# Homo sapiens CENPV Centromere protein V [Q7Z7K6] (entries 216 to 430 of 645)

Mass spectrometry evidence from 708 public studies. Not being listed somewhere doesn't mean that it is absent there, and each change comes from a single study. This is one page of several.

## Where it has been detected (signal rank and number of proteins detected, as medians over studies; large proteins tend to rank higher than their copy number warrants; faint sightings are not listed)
THP-1 cells — no. 2300 of 5500 (14 studies, middle half 1700 to 2500)
Calu-3 cells — no. 2700 of 7400 (2 studies, 1600 to 3800)
liver — no. 2300 of 5200 (10 studies, middle half 2200 to 2700)
pancreatic duct-like organoids — no. 2300 of 5200 (2 studies, 2100 to 2500)
heart — no. 1700 of 2800 (1 study)
hepatocyte spheroids — no. 1800 of 3200 (1 study)
Patu-T cells — no. 1700 of 2800 (1 study)
umbilical cord blood — no. 1500 of 2200 (1 study)
midbrain organoids — no. 2100 of 4400 (2 studies, 1500 to 2800)
OCI-Ly1 cells — no. 2900 of 7900 (1 study)
neural stem cells — no. 2900 of 8400 (2 studies, 1500 to 4400)
conventional CD4+ T cells — no. 1800 of 3000 (1 study)
HK-2 cells (Homo sapiens with Severe acute respiratory syndrome coronavirus 2) — no. 2100 of 4300 (1 study)
SEM cells — no. 2900 of 8100 (1 study)
occipital cortex — no. 2000 of 3800 (1 study)
glioblastoma stem cells — no. 1800 of 2900 (2 studies, 1300 to 2300)
U1 cells (Homo sapiens with Human immunodeficiency virus 1) — no. 2600 of 6400 (1 study)
143B cells — no. 2200 of 4500 (1 study)
exocrine pancreas parenchyma — no. 2500 of 5900 (1 study)
A549 cells — no. 2600 of 6400 (23 studies, middle half 2200 to 3100)
CD3+ T cells — no. 1800 of 3100 (1 study)
Huh7 cells (Homo sapiens with SARS coronavirus) — no. 2700 of 6500 (1 study)
prefrontal cortex — no. 3100 of 8500 (1 study)
NT2 cells — no. 2600 of 6100 (2 studies, 980 to 4200)
peripheral blood AML blasts — no. 2500 of 5500 (1 study)
peripheral blood leukemia cells — no. 2500 of 5600 (3 studies, 2300 to 2800)
HT-29 cells — no. 2800 of 7100 (6 studies, 1500 to 4000)
SW1463 cells — no. 3100 of 8600 (1 study)
THP-1 cells (Homo sapiens with Mycobacterium marinum) — no. 1900 of 3100 (1 study)
patient-derived tumoroids — no. 2800 of 6600 (1 study)
HCT116 cells — no. 2700 of 6100 (20 studies, middle half 2300 to 3200)
SiHa cells (Homo sapiens with Human papillomavirus type 16) — no. 2100 of 3900 (1 study)
NT2-D1 cells — no. 2400 of 4800 (1 study)
olfactory bulb — no. 2000 of 3300 (1 study)
left ventricle — no. 2800 of 6700 (2 studies, 2600 to 3100)
SUM159PT cells — no. 2800 of 6400 (3 studies, 2300 to 4000)
iPSC-derived astrocytes — no. 2900 of 6800 (4 studies, 2200 to 3200)
amniotic fluid cells — no. 1800 of 2700 (1 study)
K562 cells — no. 2900 of 7000 (17 studies, middle half 2500 to 3900)
kidney tubules — no. 2500 of 5000 (1 study)
SET-2 cells — no. 2700 of 5900 (1 study)
stem cell-derived cerebral organoids — no. 2600 of 5600 (1 study)
tumor — no. 2800 of 6200 (1 study)
PNT1A cells — no. 2600 of 5300 (1 study)
NCI-H2030 cells — no. 2900 of 6500 (2 studies, 2600 to 3200)
CD34+ bone marrow cells — no. 2300 of 4100 (1 study)
NCI-H292 cells — no. 2800 of 6000 (1 study)
H1975 cells — no. 2000 of 3000 (1 study)
trophectoderm-like cells — no. 3400 of 8600 (1 study)
osteosarcoma cells — no. 3100 of 7100 (1 study)
HSB-2 cells — no. 2100 of 3300 (1 study)
T cells — no. 2300 of 3700 (1 study)
NALM-6 cells — no. 3300 of 8100 (1 study)
CD4+ T cells — no. 3200 of 7700 (2 studies, 1700 to 4800)
AGS cells — no. 3000 of 6500 (2 studies)
umbilical vein endothelial cells — no. 3000 of 6500 (1 study)
LS1034 cells — no. 3300 of 7900 (1 study)
middle temporal gyrus — no. 2100 of 3200 (1 study)
MIA PaCa-2 cells — no. 2900 of 6100 (8 studies, middle half 2300 to 3500)
OV81.2 cells — no. 3200 of 7200 (1 study)
mobilized peripheral blood CD34+ cells — no. 3400 of 8300 (1 study)
A549-ACE2 cells (Homo sapiens with Severe acute respiratory syndrome coronavirus 2) — no. 2900 of 5700 (3 studies, 1900 to 4000)
SW48 cells — no. 2200 of 3400 (1 study)
naive pluripotent stem cells — no. 2500 of 4300 (1 study)
brain — no. 2700 of 5100 (2 studies, 2600 to 2800)
kidney cortex — no. 3000 of 6200 (1 study)
regulatory T cells — no. 2100 of 3100 (1 study)
MDA-MB-468 cells — no. 3600 of 8800 (2 studies, 3400 to 3800)
lung endothelial cells — no. 3500 of 8500 (1 study)
mesenchymal stem cells — no. 3300 of 7500 (1 study)
WaGa cells (Homo sapiens with Merkel cell polyomavirus) — no. 2500 of 4200 (1 study)
frontal cortex — no. 2300 of 3700 (1 study)
LS174T cells — no. 2600 of 4700 (2 studies, 1900 to 3400)
HEL92.1.7 cells — no. 3000 of 5800 (1 study)
OCI-AML2 cells — no. 3000 of 6100 (1 study)
ALL-SIL cells — no. 2200 of 3300 (1 study)
HUVEC — no. 3600 of 8500 (3 studies, 1600 to 4200)
brain endothelial cells — no. 3600 of 8500 (1 study)
iPSC-derived retinal pigment epithelium — no. 3400 of 7600 (1 study)
HCCLM3 cells — no. 3000 of 5800 (1 study)
right atrium — no. 2900 of 5300 (1 study)
liver metastasis — no. 3300 of 7000 (1 study)
HFFF2 cells (Homo sapiens with Human betaherpesvirus 5) — no. 3300 of 6800 (1 study)
parietal cortex — no. 2400 of 3700 (1 study)
A549 cells (Homo sapiens with Simian adenovirus Y25 with Severe acute respiratory syndrome coronavirus 2) — no. 3200 of 6400 (1 study)
AML blasts — no. 2900 of 5000 (1 study)
HFFF2 cells — no. 3300 of 6700 (1 study)
colorectal tumor — no. 3600 of 8000 (2 studies, 2600 to 4600)
NCI-H23 cells — no. 3100 of 6100 (2 studies, 1400 to 4900)
colorectal adenoma — no. 2900 of 5200 (2 studies, 2300 to 3500)
cancer-associated fibroblasts — no. 3300 of 6700 (2 studies, 3100 to 3600)
UT-7 cells — no. 3100 of 5900 (1 study)
low-grade serous ovarian carcinoma cell lines — no. 3000 of 5500 (1 study)
A549-ACE2 cells (Homo sapiens with Severe acute respiratory syndrome-related coronavirus) — no. 3100 of 5700 (1 study)
ML-2 cells — no. 3100 of 5800 (1 study)
A549-ACE2 cells — no. 3100 of 5700 (3 studies, 1900 to 4100)
HL-60 cells — no. 3100 of 5500 (2 studies, 2300 to 3900)
RC-K8 cells — no. 3700 of 7800 (1 study)
stem cell-derived cardiomyocyte aggregates — no. 2600 of 4000 (1 study)
hippocampal graft (Homo sapiens with Mus musculus) — no. 3600 of 7600 (1 study)
ME-1 cells — no. 3200 of 5800 (1 study)
EOL-1 cells — no. 3200 of 5900 (1 study)
pancreatic neuroendocrine neoplasm — no. 3500 of 7000 (1 study)
aortic endothelial cells — no. 3900 of 8600 (1 study)
colon goblet cells — no. 3500 of 6800 (1 study)
SIG-M5 cells — no. 3200 of 5800 (1 study)
pancreatic islets — no. 3200 of 5800 (2 studies, 2000 to 4500)
HMy2.C1R cells — no. 3700 of 7700 (1 study)
KG-1 cells — no. 3300 of 6000 (1 study)
Ewing sarcoma xenograft tumors (Homo sapiens with Mus musculus) — no. 3200 of 5600 (1 study)
colon organoids — no. 3700 of 7500 (1 study)
hippocampus — no. 2700 of 4100 (1 study)
MV4-11 cells — no. 3600 of 7000 (4 studies, 2700 to 3900)
Kasumi-1 cells — no. 3300 of 5900 (1 study)
cholangiocytes — no. 3700 of 7500 (1 study)
pluripotent stem cells — no. 3200 of 5600 (1 study)
memory T cells — no. 3200 of 5500 (1 study)
liver spheroids — no. 3300 of 5900 (1 study)
RPE-1 cells — no. 2900 of 4600 (1 study)
U937 cells — no. 3400 of 6100 (4 studies, 2700 to 3900)
colon — no. 2900 of 4400 (4 studies, 1300 to 3100)
urinary bladder — no. 3000 of 4600 (1 study)
Calu-3 cells (Homo sapiens with Severe acute respiratory syndrome coronavirus 2) — no. 3800 of 7400 (3 studies, 1900 to 4300)
SKM-1 cells — no. 3400 of 6000 (1 study)
EGI-1 cells — no. 3400 of 5800 (1 study)
kidney tubular epithelial cells — no. 4200 of 9200 (1 study)
cerebral cortex — no. 3300 of 5500 (4 studies, 180 to 4300)
intestinal epithelial cell monolayers — no. 3300 of 5500 (1 study)
HPAF-II cells — no. 3100 of 4900 (1 study)
PEO1 cells — no. 3500 of 6300 (1 study)
JJN-3 cells — no. 4100 of 8400 (1 study)
MD55A3 cells — no. 3900 of 7700 (1 study)
H4 cells — no. 3200 of 5100 (1 study)
SNU-423 cells — no. 3600 of 6600 (1 study)
cultured cancer cells — no. 4100 of 8300 (1 study)
left atrium — no. 3300 of 5300 (1 study)
tumor pericytes — no. 3400 of 5600 (1 study)
THP-1 macrophages — no. 3300 of 5500 (5 studies, 3000 to 4500)
exocrine pancreas — no. 3400 of 5800 (2 studies, 3300 to 3600)
NCI-H929 cells — no. 4200 of 8500 (1 study)
leukemic stem/progenitor cells — no. 4000 of 7800 (1 study)
MCF7 cells — no. 3600 of 6400 (5 studies, 1100 to 4500)
pancreatic cancer cells — no. 3600 of 6300 (3 studies, 1400 to 4400)
MDA-MB-231 cells — no. 3800 of 6800 (10 studies, middle half 3300 to 4000)
MEL202 R625G-DEG cells — no. 4100 of 7900 (1 study)
kidney endothelial cells — no. 4200 of 8500 (1 study)
esophagus — no. 3600 of 6000 (1 study)
fibroblasts — no. 3900 of 7000 (2 studies, 3000 to 4800)
Capan-2 cells — no. 3200 of 4900 (1 study)
OCI-AML5 cells — no. 3500 of 5900 (1 study)
KG-1a cells — no. 3600 of 6000 (1 study)
OVCAR-8 cells — no. 3700 of 6300 (2 studies, 3500 to 3900)
SD-1 cells — no. 3500 of 5700 (1 study)
HT-1080 cells — no. 3800 of 6600 (2 studies, 2700 to 4900)
breast tumor — no. 3300 of 4900 (1 study)
HaCaT cells (Homo sapiens with Human alphaherpesvirus 1) — no. 3600 of 5800 (1 study)
ovarian tumor — no. 4000 of 7300 (1 study)
H460 cells — no. 3800 of 6500 (1 study)
Ramos cells — no. 3900 of 6600 (3 studies, 1000 to 4000)
lung adenocarcinoma cells — no. 4000 of 7100 (2 studies, 3100 to 5000)
PLB-985 cells — no. 3700 of 5900 (1 study)
luminal progenitor cells — no. 3700 of 5800 (1 study)
peripheral blood mononuclear cells — no. 3800 of 6300 (1 study)
LPS141 cells — no. 4400 of 8200 (1 study)
AML cells — no. 3700 of 5800 (2 studies, 3500 to 3900)
bladder cancer cell lines — no. 3400 of 4900 (1 study)
colon mucosa — no. 3400 of 4900 (1 study)
BT-549 cells — no. 4100 of 7200 (2 studies, 3500 to 4700)
MM6 cells — no. 3800 of 5900 (1 study)
1321N1 cells — no. 5200 of 11000 (1 study)
liver endothelial cells — no. 4700 of 8400 (1 study)
Panc 10.05 cells — no. 3800 of 5500 (1 study)
thoracic aorta — no. 4200 of 6800 (1 study)
LM2 cells — no. 4400 of 7400 (1 study)
PL-21 cells — no. 4000 of 5700 (1 study)
Hs 578T cells — no. 4000 of 5800 (1 study)
blood outgrowth endothelial cells — no. 4800 of 8300 (1 study)
HaCaT cells — no. 4600 of 7700 (2 studies, 3600 to 5700)
GSC456 glioblastoma stem cells — no. 4500 of 7000 (1 study)
THP-1 macrophages (Homo sapiens with Vaccinia virus) — no. 4500 of 7200 (1 study)
HPAC cells — no. 4200 of 6100 (1 study)
myocardium — no. 4100 of 6000 (1 study)
proximal tubular epithelial cells — no. 4300 of 6400 (1 study)
HFFF-TERT fibroblasts (Homo sapiens with Human betaherpesvirus 5) — no. 4700 of 7800 (1 study)
U2OS cells — no. 4700 of 7700 (4 studies, 3500 to 6100)
foreskin fibroblasts — no. 5100 of 9000 (1 study)
NCI-H660 cells — no. 5300 of 9500 (1 study)
valve interstitial cells — no. 4800 of 7600 (1 study)
SNU-C5 cells (Homo sapiens with Escherichia coli) — no. 5300 of 9100 (1 study)
K029A cells — no. 4400 of 6300 (1 study)
SNU-C5 cells — no. 4900 of 8000 (1 study)
fibroblasts (Homo sapiens with Murine respirovirus) — no. 4700 of 7300 (1 study)
cultured breast cell line — no. 4600 of 6900 (1 study)
TEX cells — no. 4600 of 6800 (1 study)
dermal microvascular endothelial cells — no. 4500 of 6700 (2 studies, 4300 to 4800)
cardiac endothelial cells — no. 5100 of 8400 (1 study)
OVCAR-3 cells — no. 5200 of 8700 (2 studies, 3900 to 6500)
NCI-H1568 cells — no. 4800 of 7200 (1 study)
GAMG cells — no. 4600 of 6600 (1 study)
iPSC-derived macrophages — no. 5400 of 9100 (1 study)
MM.1S cells — no. 5200 of 8300 (1 study)
LP-1 cells — no. 5100 of 8100 (1 study)
osteoblasts — no. 4800 of 7100 (1 study)
bone marrow mesenchymal stem cells — no. 4900 of 7100 (1 study)
lymphoma cell lines — no. 5600 of 9100 (1 study)
H441 cells — no. 5300 of 7600 (1 study)
BLM cells — no. 5300 of 7700 (1 study)
endothelial colony forming cells — no. 5800 of 8300 (1 study)
A375 cells — no. 6000 of 9000 (1 study)
SK-MEL-28 cells — no. 7000 of 11000 (1 study)

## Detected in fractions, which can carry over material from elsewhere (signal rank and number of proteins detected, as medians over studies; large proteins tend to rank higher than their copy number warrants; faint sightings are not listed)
HEK293F cells, nucleus — no. 290 of 5100 (1 study)
kidney organoids, extracellular matrix — no. 280 of 3500 (1 study)
fetal cortex cerebroids, cellular CHAPS-soluble fraction — no. 280 of 2700 (1 study)
iPSC-derived motor neurons, synaptosomes — no. 350 of 3300 (1 study)
HEK293 cells, Sarkosyl-soluble fraction — no. 380 of 3300 (1 study)